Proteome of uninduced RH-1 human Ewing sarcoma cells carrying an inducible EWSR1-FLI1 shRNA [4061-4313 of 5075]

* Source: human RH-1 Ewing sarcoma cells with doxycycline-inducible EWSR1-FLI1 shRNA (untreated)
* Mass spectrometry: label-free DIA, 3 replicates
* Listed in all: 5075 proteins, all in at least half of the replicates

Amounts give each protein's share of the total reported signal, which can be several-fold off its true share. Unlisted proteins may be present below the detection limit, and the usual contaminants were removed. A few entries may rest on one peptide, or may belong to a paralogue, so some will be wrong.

4061. Cyclin-L1 (CCNL1)  7.5 ppm
4062. Late secretory pathway protein AVL9 homolog (AVL9)  7.5 ppm
4063. Tyrosine-protein phosphatase non-receptor type 7 (PTPN7)  7.5 ppm
4064. Integrator complex subunit 10 (INTS10)  7.5 ppm
4065. Ras-related protein Rab-8B (RAB8B)  7.5 ppm
4066. Mitochondrial import inner membrane translocase subunit Tim22 (TIMM22)  7.5 ppm
4067. Integral membrane protein 2C (ITM2C)  7.4 ppm
4068. Bifunctional polynucleotide phosphatase/kinase (PNKP)  7.4 ppm
4069. Pyridoxine-5'-phosphate oxidase (PNPO)  7.4 ppm
4070. Peroxisomal membrane protein PMP34 (SLC25A17)  7.4 ppm
4071. AP-4 complex subunit beta-1 (AP4B1)  7.4 ppm
4072. Ethanolamine kinase 1 (ETNK1)  7.4 ppm
4073. Potassium-transporting ATPase alpha chain 1 (ATP4A)  7.4 ppm
4074. Trafficking protein particle complex subunit 5 (TRAPPC5)  7.4 ppm
4075. Zinc finger protein 428 (ZNF428)  7.4 ppm
4076. Transmembrane protein 230 (TMEM230)  7.4 ppm
4077. Ubiquitin-conjugating enzyme E2 A (UBE2A)  7.4 ppm
4078. Myotubularin (MTM1)  7.4 ppm
4079. CCAAT/enhancer-binding protein gamma (CEBPG)  7.4 ppm
4080. Ribonucleoside-diphosphate reductase subunit M2 B (RRM2B)  7.4 ppm
4081. Ceroid-lipofuscinosis neuronal protein 6 (CLN6)  7.4 ppm
4082. Protein KTI12 homolog (KTI12)  7.4 ppm
4083. PSME3-interacting protein (PSME3IP1)  7.4 ppm
4084. Nck-associated protein 1-like (NCKAP1L)  7.3 ppm
4085. Protein CUSTOS (CUSTOS)  7.3 ppm
4086. Mitogen-activated protein kinase 9 (MAPK9)  7.3 ppm
4087. SH3 domain-binding glutamic acid-rich-like protein 3 (SH3BGRL3)  7.3 ppm
4088. General transcription and DNA repair factor IIH helicase subunit XPD (ERCC2)  7.3 ppm
4089. Tyrosine-protein kinase ABL2 (ABL2)  7.3 ppm
4090. RNA-binding motif protein, X-linked 2 (RBMX2)  7.3 ppm
4091. ADP-ribosylation factor-binding protein GGA1 (GGA1)  7.3 ppm
4092. Small EDRK-rich factor 2 (SERF2)  7.3 ppm
4093. SLAIN motif-containing protein 1 (SLAIN1)  7.3 ppm
4094. RAB11-binding protein RELCH (RELCH)  7.3 ppm
4095. Adhesion G protein-coupled receptor A3 (ADGRA3)  7.2 ppm
4096. Sororin (CDCA5)  7.2 ppm
4097. ATP synthase mitochondrial F1 complex assembly factor 2 (ATPAF2)  7.2 ppm
4098. Lysosomal acid phosphatase (ACP2)  7.2 ppm
4099. Synaptosomal-associated protein 23 (SNAP23)  7.2 ppm
4100. Ephrin type-A receptor 2 (EPHA2)  7.2 ppm
4101. DNA replication complex GINS protein SLD5 (GINS4)  7.2 ppm
4102. S-phase kinase-associated protein 2 (SKP2)  7.2 ppm
4103. Protein TOPAZ1 (TOPAZ1)  7.2 ppm
4104. Very long chain fatty acid elongase 1 (ELOVL1)  7.2 ppm
4105. Transmembrane protein 106B (TMEM106B)  7.2 ppm
4106. Cystatin-B (CSTB)  7.2 ppm
4107. Histone deacetylase complex subunit SAP30 (SAP30)  7.2 ppm
4108. tRNA (guanine-N(7)-)-methyltransferase non-catalytic subunit WDR4 (WDR4)  7.1 ppm
4109. Centrin-2 (CETN2)  7.1 ppm
4110. Small ubiquitin-related modifier 2 (SUMO2)  7.1 ppm
4111. Supervillin (SVIL)  7.1 ppm
4112. Ras-related protein Rab-3A (RAB3A)  7.1 ppm
4113. Myeloid differentiation primary response protein MyD88 (MYD88)  7.1 ppm
4114. Transmembrane protein 161A (TMEM161A)  7.1 ppm
4115. Pre-mRNA-splicing factor SYF2 (SYF2)  7.1 ppm
4116. D-dopachrome decarboxylase (DDT)  7.1 ppm
4117. E3 ubiquitin-protein ligase TRIM21 (TRIM21)  7.1 ppm
4118. Programmed cell death protein 2 (PDCD2)  7.1 ppm
4119. Spastin (SPAST)  7.1 ppm
4120. Retinol dehydrogenase 10 (RDH10)  7.1 ppm
4121. Actin-binding protein WASF1 (WASF1)  7.1 ppm
4122. Kinase D-interacting substrate of 220 kDa (KIDINS220)  7.1 ppm
4123. Alpha-1,3-mannosyl-glycoprotein 2-beta-N-acetylglucosaminyltransferase (MGAT1)  7 ppm
4124. DNA-directed RNA polymerases I, II, and III subunit RPABC2 (POLR2F)  7 ppm
4125. Single-stranded DNA-binding protein 4 (SSBP4)  7 ppm
4126. Endoplasmic reticulum mannosyl-oligosaccharide 1,2-alpha-mannosidase (MAN1B1)  7 ppm
4127. Deoxycytidylate deaminase (DCTD)  7 ppm
4128. Mitochondrial import inner membrane translocase subunit Tim13 (TIMM13)  7 ppm
4129. Serine/threonine-protein phosphatase 2A catalytic subunit beta isoform (PPP2CB)  7 ppm
4130. THO complex subunit 7 (THOC7)  7 ppm
4131. Propionyl-CoA carboxylase beta chain, mitochondrial (PCCB)  7 ppm
4132. FHF complex subunit HOOK interacting protein 2A (FHIP2A)  7 ppm
4133. Protein Njmu-R1 (C17orf75)  7 ppm
4134. 5-cytosine rRNA methyltransferase NSUN4 (NSUN4)  7 ppm
4135. Plexin-A2 (PLXNA2)  7 ppm
4136. Tapasin (TAPBP)  6.9 ppm
4137. Vacuolar-sorting protein SNF8 (SNF8)  6.9 ppm
4138. All-trans-retinol 13,14-reductase (RETSAT)  6.9 ppm
4139. WW domain-binding protein 2 (WBP2)  6.9 ppm
4140. Zinc finger protein 706 (ZNF706)  6.9 ppm
4141. Protein kinase C delta type (PRKCD)  6.9 ppm
4142. Mitochondrial inner membrane protein OXA1L (OXA1L)  6.9 ppm
4143. Hexokinase HKDC1 (HKDC1)  6.9 ppm
4144. Protein jagunal homolog 1 (JAGN1)  6.9 ppm
4145. Heme-binding protein 2 (HEBP2)  6.8 ppm
4146. Procollagen C-endopeptidase enhancer 2 (PCOLCE2)  6.8 ppm
4147. BRISC and BRCA1-A complex member 2 (BABAM2)  6.8 ppm
4148. Histone-lysine N-methyltransferase SMYD3 (SMYD3)  6.8 ppm
4149. CXXC-type zinc finger protein 1 (CXXC1)  6.8 ppm
4150. 2-oxoadipate dehydrogenase complex component E1 (DHTKD1)  6.8 ppm
4151. Deubiquitinating protein VCPIP1 (VCPIP1)  6.8 ppm
4152. Membrane-bound acylglycerophosphatidylinositol O-acyltransferase MBOAT7 (MBOAT7)  6.8 ppm
4153. Integrin alpha-5 (ITGA5)  6.8 ppm
4154. Cytoplasmic FMR1-interacting protein 2 (CYFIP2)  6.8 ppm
4155. Mitogen-activated protein kinase 6 (MAPK6)  6.8 ppm
4156. rRNA-processing protein UTP23 homolog (UTP23)  6.8 ppm
4157. Glycogen phosphorylase, liver form (PYGL)  6.8 ppm
4158. Cytoskeleton-associated protein 2-like (CKAP2L)  6.8 ppm
4159. FYVE, RhoGEF and PH domain-containing protein 1 (FGD1)  6.7 ppm
4160. Glycerol-3-phosphate acyltransferase 3 (GPAT3)  6.7 ppm
4161. NADH dehydrogenase [ubiquinone] 1 beta subcomplex subunit 1 (NDUFB1)  6.7 ppm
4162. Extracellular matrix organizing protein FRAS1 (FRAS1)  6.7 ppm
4163. Protein SERAC1 (SERAC1)  6.7 ppm
4164. Ubiquinol-cytochrome c reductase complex assembly factor 2 (UQCC2)  6.7 ppm
4165. Membrane-associated guanylate kinase, WW and PDZ domain-containing protein 1 (MAGI1)  6.7 ppm
4166. Large ribosomal subunit protein mL54 (MRPL54)  6.7 ppm
4167. Man(5)GlcNAc(2)-PP-dolichol translocation protein RFT1 (RFT1)  6.7 ppm
4168. ADP-ribosylation factor-like protein 2-binding protein (ARL2BP)  6.7 ppm
4169. Phostensin (PPP1R18)  6.7 ppm
4170. Arf-GAP with GTPase, ANK repeat and PH domain-containing protein 3 (AGAP3)  6.7 ppm
4171. Epidermal growth factor-like protein 7 (EGFL7)  6.6 ppm
4172. Protein argonaute-1 (AGO1)  6.6 ppm
4173. Serine/threonine-protein phosphatase 6 regulatory ankyrin repeat subunit C (ANKRD52)  6.6 ppm
4174. Probable E3 ubiquitin-protein ligase HERC1 (HERC1)  6.6 ppm
4175. Centromere protein H (CENPH)  6.6 ppm
4176. Anthrax toxin receptor 2 (ANTXR2)  6.6 ppm
4177. Pleckstrin homology domain-containing family G member 3 (PLEKHG3)  6.6 ppm
4178. HMG domain-containing protein 3 (HMGXB3)  6.6 ppm
4179. Disks large homolog 2 (DLG2)  6.6 ppm
4180. Pseudouridine-5'-phosphatase (PUDP)  6.6 ppm
4181. LYR motif-containing protein 4 (LYRM4)  6.6 ppm
4182. Tumor protein 63 (TP63)  6.6 ppm
4183. PRA1 family protein 3 (ARL6IP5)  6.5 ppm
4184. Thiosulfate sulfurtransferase (TST)  6.5 ppm
4185. Beta-klotho (KLB)  6.5 ppm
4186. Lys-63-specific deubiquitinase BRCC36 (BRCC3)  6.5 ppm
4187. Interferon-induced protein with tetratricopeptide repeats 2 (IFIT2)  6.5 ppm
4188. Coiled-coil domain-containing protein 158 (CCDC158)  6.5 ppm
4189. Bifunctional 3'-phosphoadenosine 5'-phosphosulfate synthase 2 (PAPSS2)  6.5 ppm
4190. 2-methoxy-6-polyprenyl-1,4-benzoquinol methylase, mitochondrial (COQ5)  6.5 ppm
4191. Astrocytic phosphoprotein PEA-15 (PEA15)  6.5 ppm
4192. Peroxisomal ATPase PEX6 (PEX6)  6.5 ppm
4193. TATA box-binding protein-associated factor RNA polymerase I subunit A (TAF1A)  6.5 ppm
4194. Protein YIPF4 (YIPF4)  6.5 ppm
4195. Phosphatidylinositol 4-kinase beta (PI4KB)  6.5 ppm
4196. SOSS complex subunit B1 (NABP2)  6.4 ppm
4197. DNA-3-methyladenine glycosylase (MPG)  6.4 ppm
4198. NFATC2-interacting protein (NFATC2IP)  6.4 ppm
4199. Leydig cell tumor 10 kDa protein homolog (C19orf53)  6.4 ppm
4200. Polyribonucleotide 5'-hydroxyl-kinase Clp1 (CLP1)  6.4 ppm
4201. Protein FAM114A2 (FAM114A2)  6.4 ppm
4202. E3 ubiquitin-protein ligase Praja-2 (PJA2)  6.4 ppm
4203. Mitochondrial potassium channel ATP-binding subunit (ABCB8)  6.4 ppm
4204. Pre-mRNA-splicing factor 38B (PRPF38B)  6.4 ppm
4205. Steroid receptor RNA activator 1 (SRA1)  6.4 ppm
4206. Mitogen-activated protein kinase kinase kinase 2 (MAP3K2)  6.4 ppm
4207. Epsin-1 (EPN1)  6.4 ppm
4208. E3 ubiquitin-protein ligase TRIM23 (TRIM23)  6.4 ppm
4209. Protein YIPF3 (YIPF3)  6.4 ppm
4210. Inhibitor of nuclear factor kappa-B kinase subunit alpha (CHUK)  6.3 ppm
4211. Ras-related protein Rap-2c (RAP2C)  6.3 ppm
4212. G patch domain-containing protein 1 (GPATCH1)  6.3 ppm
4213. Syntaxin-18 (STX18)  6.3 ppm
4214. Caveolae-associated protein 1 (CAVIN1)  6.3 ppm
4215. Zinc finger FYVE domain-containing protein 1 (ZFYVE1)  6.3 ppm
4216. Zinc transporter 7 (SLC30A7)  6.3 ppm
4217. DnaJ homolog subfamily B member 12 (DNAJB12)  6.3 ppm
4218. HLA class I histocompatibility antigen, C alpha chain (HLA-C)  6.3 ppm
4219. E3 SUMO-protein ligase PIAS2 (PIAS2)  6.3 ppm
4220. Na(+)/H(+) exchange regulatory cofactor NHE-RF1 (NHERF1)  6.3 ppm
4221. BAR/IMD domain-containing adapter protein 2-like 1 (BAIAP2L1)  6.3 ppm
4222. SPARC (SPARC)  6.3 ppm
4223. Coiled-coil domain-containing protein 136 (CCDC136)  6.2 ppm
4224. La-related protein 6 (LARP6)  6.2 ppm
4225. Nuclear respiratory factor 1 (NRF1)  6.2 ppm
4226. Threonine--tRNA ligase 2, cytoplasmic (TARS3)  6.2 ppm
4227. Soluble scavenger receptor cysteine-rich domain-containing protein SSC5D (SSC5D)  6.2 ppm
4228. Cdc42 effector protein 1 (CDC42EP1)  6.2 ppm
4229. Chronophin (PDXP)  6.2 ppm
4230. Bromodomain-containing protein 1 (BRD1)  6.2 ppm
4231. Y-box-binding protein 2 (YBX2)  6.2 ppm
4232. Protein SPT2 homolog (SPTY2D1)  6.2 ppm
4233. Adenosine 3'-phospho 5'-phosphosulfate transporter 1 (SLC35B2)  6.2 ppm
4234. Vacuolar protein sorting-associated protein 41 homolog (VPS41)  6.2 ppm
4235. Influenza virus NS1A-binding protein (IVNS1ABP)  6.1 ppm
4236. Phosphatidylinositol-3,5-bisphosphate 3-phosphatase MTMR2 (MTMR2)  6.1 ppm
4237. U6 snRNA-associated Sm-like protein LSm7 (LSM7)  6.1 ppm
4238. Phosphoethanolamine/phosphocholine phosphatase (PHOSPHO1)  6.1 ppm
4239. R3H domain-containing protein 1 (R3HDM1)  6.1 ppm
4240. Mevalonate kinase (MVK)  6.1 ppm
4241. Histone deacetylase 3 (HDAC3)  6.1 ppm
4242. E3 ubiquitin-protein ligase HECW2 (HECW2)  6.1 ppm
4243. TBC1 domain family member 22A (TBC1D22A)  6 ppm
4244. NADH-ubiquinone oxidoreductase chain 2 (MT-ND2)  6 ppm
4245. Transcriptional activator protein Pur-alpha (PURA)  6 ppm
4246. Receptor-type tyrosine-protein phosphatase epsilon (PTPRE)  6 ppm
4247. Protein unc-119 homolog A (UNC119)  6 ppm
4248. Beta-mannosidase (MANBA)  6 ppm
4249. E3 SUMO-protein ligase CBX4 (CBX4)  6 ppm
4250. 1-acyl-sn-glycerol-3-phosphate acyltransferase gamma (AGPAT3)  6 ppm
4251. NADH dehydrogenase [ubiquinone] 1 subunit C2 (NDUFC2)  6 ppm
4252. Heparan-sulfate 6-O-sulfotransferase 2 (HS6ST2)  6 ppm
4253. Syntaxin-5 (STX5)  6 ppm
4254. SWI/SNF-related matrix-associated actin-dependent regulator of chromatin subfamily A containing DEAD/H box 1 (SMARCAD1)  6 ppm
4255. Arginine/serine-rich protein PNISR (PNISR)  6 ppm
4256. Cancer-related nucleoside-triphosphatase (NTPCR)  6 ppm
4257. G patch domain-containing protein 11 (GPATCH11)  6 ppm
4258. Coiled-coil domain-containing protein 97 (CCDC97)  6 ppm
4259. Protein O-glucosyltransferase 2 (POGLUT2)  6 ppm
4260. Putative heat shock protein HSP 90-alpha A5 (HSP90AA5P)  6 ppm
4261. NADP-dependent malic enzyme, mitochondrial (ME3)  6 ppm
4262. Copper homeostasis protein cutC homolog (CUTC)  6 ppm
4263. Mitochondrial fission process protein 1 (MTFP1)  5.9 ppm
4264. B-cell CLL/lymphoma 7 protein family member B (BCL7B)  5.9 ppm
4265. Reduced folate transporter (SLC19A1)  5.9 ppm
4266. Transmembrane emp24 domain-containing protein 1 (TMED1)  5.9 ppm
4267. Retinoic acid receptor RXR-alpha (RXRA)  5.9 ppm
4268. Histone-lysine N-methyltransferase ASH1L (ASH1L)  5.9 ppm
4269. Conserved oligomeric Golgi complex subunit 1 (COG1)  5.9 ppm
4270. Gem-associated protein 2 (GEMIN2)  5.9 ppm
4271. 1-acyl-sn-glycerol-3-phosphate acyltransferase epsilon (AGPAT5)  5.9 ppm
4272. Lysine-specific demethylase 4B (KDM4B)  5.9 ppm
4273. Acetyl-coenzyme A synthetase, cytoplasmic (ACSS2)  5.9 ppm
4274. Peroxisomal leader peptide-processing protease (TYSND1)  5.9 ppm
4275. Tyrosine-protein kinase transmembrane receptor ROR2 (ROR2)  5.8 ppm
4276. Mitotic checkpoint serine/threonine-protein kinase BUB1 (BUB1)  5.8 ppm
4277. Receptor expression-enhancing protein 4 (REEP4)  5.8 ppm
4278. SPRY domain-containing protein 4 (SPRYD4)  5.8 ppm
4279. RNA-binding protein MEX3A (MEX3A)  5.8 ppm
4280. Adapter SH3BGRL (SH3BGRL)  5.8 ppm
4281. ER membrane protein complex subunit 8 (EMC8)  5.8 ppm
4282. H(+)/Cl(-) exchange transporter 3 (CLCN3)  5.8 ppm
4283. cAMP-dependent protein kinase type II-beta regulatory subunit (PRKAR2B)  5.8 ppm
4284. Fibulin-1 (FBLN1)  5.7 ppm
4285. Ras-related protein Rab-44 (RAB44)  5.7 ppm
4286. Ubiquitin-conjugating enzyme E2 D2 (UBE2D2)  5.7 ppm
4287. Calcium/calmodulin-dependent protein kinase type II subunit gamma (CAMK2G)  5.7 ppm
4288. Rho guanine nucleotide exchange factor 7 (ARHGEF7)  5.7 ppm
4289. Segment polarity protein dishevelled homolog DVL-2 (DVL2)  5.7 ppm
4290. TSC22 domain family protein 4 (TSC22D4)  5.7 ppm
4291. Zinc finger protein GLI2 (GLI2)  5.7 ppm
4292. Metaxin-3 (MTX3)  5.7 ppm
4293. Transcription termination factor 2 (TTF2)  5.7 ppm
4294. LysM and putative peptidoglycan-binding domain-containing protein 2 (LYSMD2)  5.7 ppm
4295. Vesicle-associated membrane protein 2 (VAMP2)  5.7 ppm
4296. Prefoldin subunit 1 (PFDN1)  5.6 ppm
4297. ATP synthase F(1) complex subunit delta, mitochondrial (ATP5F1D)  5.6 ppm
4298. Ubiquitin-conjugating enzyme E2 Q1 (UBE2Q1)  5.6 ppm
4299. Prostasin (PRSS8)  5.6 ppm
4300. BOS complex subunit NOMO1 (NOMO1)  5.6 ppm
4301. tRNA endonuclease ANKZF1 (ANKZF1)  5.6 ppm
4302. Ubiquitin carboxyl-terminal hydrolase 54 (USP54)  5.6 ppm
4303. High mobility group nucleosome-binding domain-containing protein 4 (HMGN4)  5.6 ppm
4304. CXXC motif containing zinc binding protein (CZIB)  5.6 ppm
4305. Myelin basic protein (MBP)  5.6 ppm
4306. Protein SAAL1 (SAAL1)  5.6 ppm
4307. Cytochrome b-c1 complex subunit 10 (UQCR11)  5.6 ppm
4308. Coiled-coil-helix-coiled-coil-helix domain-containing protein 2 (CHCHD2)  5.5 ppm
4309. Band 3 anion transport protein (SLC4A1)  5.5 ppm
4310. Selenoprotein H (SELENOH)  5.5 ppm
4311. Phospholipid-transporting ATPase IH (ATP11A)  5.5 ppm
4312. Glutamyl-tRNA(Gln) amidotransferase subunit A, mitochondrial (QRSL1)  5.5 ppm
4313. Discoidin domain-containing receptor 2 (DDR2)  5.5 ppm